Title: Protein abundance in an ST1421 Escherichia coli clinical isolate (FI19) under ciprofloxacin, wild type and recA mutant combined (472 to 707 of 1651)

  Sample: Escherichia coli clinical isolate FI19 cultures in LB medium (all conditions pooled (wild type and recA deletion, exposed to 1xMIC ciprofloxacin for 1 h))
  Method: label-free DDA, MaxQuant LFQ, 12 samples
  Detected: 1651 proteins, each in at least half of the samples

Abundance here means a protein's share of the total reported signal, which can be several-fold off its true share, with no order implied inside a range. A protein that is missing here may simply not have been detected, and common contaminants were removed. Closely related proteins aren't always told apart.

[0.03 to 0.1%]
  FAZ83_00035 Glucokinase
  FAZ83_01045 Uncharacterized protein
  FAZ83_04735
  FAZ83_06705 RNA polymerase-binding transcription factor DksA
  FAZ83_10915 Glycerol-3-phosphate dehydrogenase
  FAZ83_23520 Rhodanese-like domain-containing protein
  galE UDP-glucose 4-epimerase GalE
  gldA Bifunctional L-1,2-propanediol dehydrogenase/glycerol dehydrogenase
  narL Two-component system response regulator NarL

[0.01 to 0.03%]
  aroB 3-dehydroquinate synthase
  aroC Chorismate synthase
  arsC Arsenate reductase (Glutaredoxin)
  asd Aspartate-semialdehyde dehydrogenase
  bamB Outer membrane protein assembly factor BamB
  bcsB Cellulose biosynthesis cyclic di-GMP-binding regulatory protein BcsB
  bglX Beta-glucosidase BglX
  bioD ATP-dependent dethiobiotin synthetase BioD
  bolA Transcriptional regulator BolA
  cbpM Chaperone modulator CbpM
  cmoA Carboxy-S-adenosyl-L-methionine synthase CmoA
  coaBC Bifunctional phosphopantothenoylcysteine decarboxylase/phosphopantothenate--cysteine ligase CoaBC
  coaD Pantetheine-phosphate adenylyltransferase
  cobB NAD-dependent protein deacylase
  cpdB 2,3-cyclic-nucleotide 2-phosphodiesterase
  cpxR Envelope stress response regulator transcription factor CpxR
  cspD Cold shock-like protein CspD
  csrA Carbon storage regulator CsrA
  cybC Cytochrome b562
  cydD Cysteine/glutathione ABC transporter permease/ATP-binding protein CydD
  damX Cell division protein DamX
  dcrB Phage sensitivity protein DcrB
  degQ Serine endoprotease DegQ
  dhaL Dihydroxyacetone kinase ADP-binding subunit DhaL
  dmsA Dimethylsulfoxide reductase subunit A
  dmsB Dimethylsulfoxide reductase subunit B
  dnaN DNA polymerase III subunit beta
  dnaT Primosomal protein DnaT
  ECFI19_01934 glyoxalase III, Hsp31 molecular chaperone
  FAZ83_00810 Phosphodiesterase
  FAZ83_01140 Bifunctional 3-demethylubiquinone 3-O-methyltransferase/2-octaprenyl-6-hydroxy phenol methylase
  FAZ83_01265 Periplasmic nitrate reductase subunit alpha
  FAZ83_01350 DUF1414 domain-containing protein
  FAZ83_01620 D-alanyl-D-alanine endopeptidase
  FAZ83_01960 YebC/PmpR family DNA-binding transcriptional regulator
  FAZ83_02135 Carboxy terminal-processing peptidase
  FAZ83_02475 NAD(P)H nitroreductase
  FAZ83_02970 Monooxygenase
  FAZ83_03075 Aldo/keto reductase family oxidoreductase
  FAZ83_03835 HyaD/HybD family hydrogenase maturation endopeptidase
  FAZ83_03995 Antibiotic biosynthesis monooxygenase
  FAZ83_04035 Glutathionylspermidine synthase family protein
  FAZ83_04600 SCP2 domain-containing protein
  FAZ83_04755 Octaprenyl-diphosphate synthase
  FAZ83_04960 DUF1043 family protein
  FAZ83_06165 XTP/dITP diphosphatase
  FAZ83_06610 DUF3461 family protein
  FAZ83_07400 Molybdopterin adenylyltransferase
  FAZ83_07960 Tetratricopeptide repeat protein
  FAZ83_07995 Alpha2-macroglobulin
  FAZ83_08375 C-lysozyme inhibitor
  FAZ83_08960 S-(Hydroxymethyl)glutathione dehydrogenase
  FAZ83_09270 Glycerol-3-phosphate 1-O-acyltransferase
  FAZ83_09330 Aromatic amino acid transaminase
  FAZ83_09865 Oligoribonuclease
  FAZ83_09940 PhoH family protein
  FAZ83_10835 Oxidoreductase
  FAZ83_11005 RNA-binding transcriptional accessory protein
  FAZ83_11045 Hsp33 family molecular chaperone HslO
  FAZ83_11560 Glutamate decarboxylase
  FAZ83_11780 Bifunctional glyoxylate/hydroxypyruvate reductase B
  FAZ83_12045 AppA family phytase/histidine-type acid phosphatase
  FAZ83_12425 30S ribosomal protein S12 methylthiotransferase accessory protein YcaO
  FAZ83_14110 NAD-dependent malic enzyme
  FAZ83_14545 NAD(P)H-flavin reductase
  FAZ83_14730 Molecular chaperone
  FAZ83_15075 DUF535 domain-containing protein
  FAZ83_15150 Lipoprotein
  FAZ83_15285 Glutathione S-transferase family protein
  FAZ83_16000 Ribosome-associated protein
  FAZ83_16100 DUF386 domain-containing protein
  FAZ83_16505 U32 family peptidase
  FAZ83_16595 Uridine kinase
  FAZ83_16615 Polysaccharide export protein
  FAZ83_16735 Cytochrome o ubiquinol oxidase subunit I
  FAZ83_16750 Uncharacterized protein
  FAZ83_17465 SDR family oxidoreductase
  FAZ83_17810 Cytochrome d ubiquinol oxidase subunit II
  FAZ83_18300 Lipoprotein
  FAZ83_18365 DUF2594 family protein
  FAZ83_18820 Aminoacyl-tRNA hydrolase
  FAZ83_18985 Inhibitor of g-type lysozyme
  FAZ83_19360 YicC family protein
  FAZ83_19950 Transcription-repair coupling factor
  FAZ83_20160 DUF2498 family protein
  FAZ83_20435 Phosphoenolpyruvate carboxylase
  FAZ83_21035 Threonylcarbamoyl-AMP synthase
  FAZ83_21160 Pyridoxal phosphatase
  FAZ83_21505 Ribonuclease R
  FAZ83_22450 ABC transporter ATP-binding protein
  FAZ83_23155 Methionyl-tRNA formyltransferase
  FAZ83_24120 dTMP kinase
  fdhE Formate dehydrogenase accessory protein FdhE
  fdx ISC system 2Fe-2S type ferredoxin
  fhuA Ferrichrome porin FhuA
  fnr Fumarate/nitrate reduction transcriptional regulator Fnr
  folD Bifunctional methylenetetrahydrofolate dehydrogenase/methenyltetrahydrofolate cyclohydrolase FolD
  folP Dihydropteroate synthase
  galM Galactose-1-epimerase
  galT Galactose-1-phosphate uridylyltransferase
  gcvH Glycine cleavage system protein GcvH
  gcvP Aminomethyl-transferring glycine dehydrogenase
  glpK Glycerol kinase GlpK
  glpX Class II fructose-bisphosphatase
  gltA Citrate (Si)-synthase
  gorA Glutathione-disulfide reductase
  gshB Glutathione synthase
  gstA Glutathione transferase GstA
  hdeB Acid-activated periplasmic chaperone HdeB
  hemC Hydroxymethylbilane synthase
  hflX
  hha Hemolysin expression modulator Hha
  hisJ Histidine ABC transporter substrate-binding protein HisJ
  hxpB Hexitol phosphatase HxpB
  hyaB Ni/Fe-hydrogenase large subunit
  hybA Hydrogenase 2 operon protein HybA
  ibpA Heat shock chaperone IbpA
  ispG Flavodoxin-dependent (E)-4-hydroxy-3-methylbut-2-enyl-diphosphate synthase
  kdsB 3-deoxy-manno-octulosonate cytidylyltransferase
  lamB Maltoporin LamB
  ldhA D-lactate dehydrogenase
  lepA Elongation factor 4
  lolD Lipoprotein-releasing ABC transporter ATP-binding protein LolD
  lptA Lipopolysaccharide ABC transporter substrate-binding protein LptA
  lptD LPS assembly protein LptD
  lpxT Kdo(2)-lipid A phosphotransferase
  ltaE Low-specificity L-threonine aldolase
  map Type I methionyl aminopeptidase
  menB 1,4-dihydroxy-2-naphthoyl-CoA synthase
  metJ Met regulon transcriptional regulator MetJ
  mgsA Methylglyoxal synthase
  miaB tRNA (N6-isopentenyl adenosine(37)-C2)-methylthiotransferase MiaB
  mioC FMN-binding protein MioC
  mlaD Outer membrane lipid asymmetry maintenance protein MlaD
  mnmA tRNA 2-thiouridine(34) synthase MnmA
  mnmE tRNA uridine-5-carboxymethylaminomethyl(34) synthesis GTPase MnmE
  mnmG tRNA uridine-5-carboxymethylaminomethyl(34) synthesis enzyme MnmG
  modA Molybdate ABC transporter substrate-binding protein
  mpl UDP-N-acetylmuramate:L-alanyl-gamma-D-glutamyl-meso-diaminopimelate ligase
  mscS Small-conductance mechanosensitive channel MscS
  murE UDP-N-acetylmuramoyl-L-alanyl-D-glutamate--2,6-diaminopimelate ligase
  murI Glutamate racemase
  nagB Glucosamine-6-phosphate deaminase
  nagD Ribonucleotide monophosphatase NagD
  nagE PTS N-acetyl glucosamine transporter subunit IIABC
  nagZ Beta-N-acetylhexosaminidase
  nanA N-acetylneuraminate lyase
  nemA N-ethylmaleimide reductase
  nrdD Anaerobic ribonucleoside-triphosphate reductase
  nrdR Transcriptional regulator NrdR
  ntrB Nitrogen regulation protein NR(II)
  ompR Two-component system response regulator OmpR
  oppA Oligopeptide ABC transporter substrate-binding protein OppA
  pdxH Pyridoxamine 5-phosphate oxidase
  pdxY Pyridoxal kinase PdxY
  pepN Aminopeptidase N
  pepP Xaa-Pro aminopeptidase
  pepT Peptidase T
  pflA Pyruvate formate lyase 1-activating protein
  phoP Two-component system response regulator PhoP
  pldA Phospholipase A
  pncB Nicotinate phosphoribosyltransferase
  prfC Peptide chain release factor 3
  prmA 50S ribosomal protein L11 methyltransferase
  prmB 50S ribosomal protein L3 N(5)-glutamine methyltransferase
  proA Glutamate-5-semialdehyde dehydrogenase
  proB Glutamate 5-kinase
  psd Phosphatidylserine decarboxylase
  pspA Phage shock protein PspA
  pspE Thiosulfate sulfurtransferase PspE
  ptsG PTS glucose transporter subunit IIBC
  ptsN PTS IIA-like nitrogen regulatory protein PtsN
  purU Formyltetrahydrofolate deformylase
  pyrD Quinone-dependent dihydroorotate dehydrogenase
  pyrE Orotate phosphoribosyltransferase
  queA tRNA preQ1(34) S-adenosylmethionine ribosyltransferase-isomerase QueA
  queC 7-cyano-7-deazaguanine synthase QueC
  queE 7-carboxy-7-deazaguanine synthase QueE
  rapA RNA polymerase-associated protein RapA
  rhlB ATP-dependent RNA helicase RhlB
  ribA GTP cyclohydrolase II
  rimO 30S ribosomal protein S12 methylthiotransferase RimO
  rimP Ribosome maturation factor RimP
  rlmB 23S rRNA (Guanosine(2251)-2-O)-methyltransferase RlmB
  rlmI 23S rRNA (Cytosine(1962)-C(5))-methyltransferase RlmI
  rluB 23S rRNA pseudouridine(2605) synthase RluB
  rluD 23S rRNA pseudouridine(1911/1915/1917) synthase RluD
  rnb Exoribonuclease II
  rodZ Cytoskeleton protein RodZ
  rpmH 50S ribosomal protein L34
  rpsL 30S ribosomal protein S12
  rsmH 16S rRNA (Cytosine(1402)-N(4))-methyltransferase RsmH
  rstA Two-component system response regulator RstA
  sdhA Succinate dehydrogenase flavoprotein subunit
  sdhE FAD assembly factor SdhE
  secY Preprotein translocase subunit SecY
  selD Selenide, water dikinase SelD
  slyA Transcriptional regulator SlyA
  srmB ATP-dependent RNA helicase SrmB
  sseB Enhanced serine sensitivity protein SseB
  sspB ClpXP protease specificity-enhancing factor
  sucC ADP-forming succinate--CoA ligase subunit beta
  sucD Succinate--CoA ligase subunit alpha
  tdcD Propionate kinase
  tgt tRNA guanosine(34) transglycosylase Tgt
  thiI tRNA 4-thiouridine(8) synthase ThiI
  thyA Thymidylate synthase
  topA Type I DNA topoisomerase
  trmG Bifunctional tRNA (Adenosine(37)-C2)-methyltransferase TrmG/ribosomal RNA large subunit methyltransferase RlmN
  trmJ tRNA (Cytosine(32)/uridine(32)-2-O)-methyltransferase TrmJ
  tsaD tRNA (Adenosine(37)-N6)-threonylcarbamoyltransferase complex transferase subunit TsaD
  ubiJ Ubiquinone biosynthesis protein UbiJ
  uspE Universal stress protein UspE
  uxuA Mannonate dehydratase
  yahK NADPH-dependent aldehyde reductase YahK
  ybaK Cys-tRNA(Pro)/Cys-tRNA(Cys) deacylase YbaK
  yejK Nucleoid-associated protein YejK
  ygfZ tRNA-modifying protein YgfZ
  yggS Pyridoxal phosphate homeostasis protein
  yidC Membrane protein insertase YidC
  yieF NAD(P)H-dependent chromate oxidoreductase YieF
  yihI Der GTPase-activating protein YihI
  yraP Divisome-associated lipoprotein YraP
  zapA Cell division protein ZapA
  zapD Cell division protein ZapD
  zipA Cell division protein ZipA
  zwf Glucose-6-phosphate dehydrogenase